Title: Streptomyces coelicolor SCO5458 (Lipoprotein)

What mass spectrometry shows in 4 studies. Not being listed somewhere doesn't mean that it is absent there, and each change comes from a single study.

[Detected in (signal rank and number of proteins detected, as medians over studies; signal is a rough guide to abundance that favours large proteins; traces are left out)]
cultured cells [no. 680 of 1600 (3 studies, 590 to 870)]

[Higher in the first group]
Streptomyces coelicolor colonies grown on SFM agar; strain 2H1I vs wild type: quantified only in 2H1I (n=3)
Streptomyces coelicolor colonies grown on SFM agar; strain 8H1B vs wild type: quantified only in 8H1B (n=3)
Streptomyces coelicolor colonies grown on SFM agar; strain 9H1B vs wild type: quantified only in 9H1B (n=3)